## Snx1 (FI18122p1) in Drosophila melanogaster

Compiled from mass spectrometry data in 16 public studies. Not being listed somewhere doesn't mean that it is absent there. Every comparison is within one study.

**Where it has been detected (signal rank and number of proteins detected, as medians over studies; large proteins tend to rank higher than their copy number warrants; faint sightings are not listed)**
S2R+ cells — no. 710 of 4200 (1 study)
prepupa — no. 980 of 6900 (1 study)
testis — no. 900 of 5700 (1 study)
midgut — no. 610 of 1900 (2 studies, 510 to 720)
S2 cells — no. 630 of 1400 (1 study)
S2 cells (Drosophila melanogaster with Cricket paralysis virus) — no. 650 of 1400 (1 study)
larva — no. 1400 of 5100 (2 studies, 1200 to 1500)
head — no. 1600 of 5300 (3 studies, 1400 to 1800)
whole body — no. 1500 of 4300 (2 studies, 890 to 2100)
embryo — no. 1100 of 1600 (1 study)

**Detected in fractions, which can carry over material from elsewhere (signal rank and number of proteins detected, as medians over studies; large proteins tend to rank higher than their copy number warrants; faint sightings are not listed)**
L2-4 cells, soluble nuclear extract — no. 580 of 3800 (1 study)
S2 cells, lipid droplets — no. 600 of 4100 (1 study)
L2-4 cells, membranes — no. 730 of 3900 (1 study)
L2-4 cells, cytoplasm — no. 710 of 3300 (1 study)
L2-4 cells, chromatin — no. 760 of 3400 (1 study)

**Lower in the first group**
POLγ exonuclease-deficient mtDNA mutator vs tamas wild-type control [fat body of third instar Drosophila melanogaster larvae]: 1.7× (n=4)
salm knockdown vs wild type [indirect flight muscles of adult Drosophila melanogaster]: 2.1× (n=2)

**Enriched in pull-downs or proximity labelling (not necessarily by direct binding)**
anti-BRP immunoprecipitation vs IgG control [immunoprecipitates from synaptosome preparations of adult Drosophila melanogaster heads]: 10× (n=4)

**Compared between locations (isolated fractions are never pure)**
jump muscle vs flight muscle [Drosophila melanogaster]: 3× lower (n=2)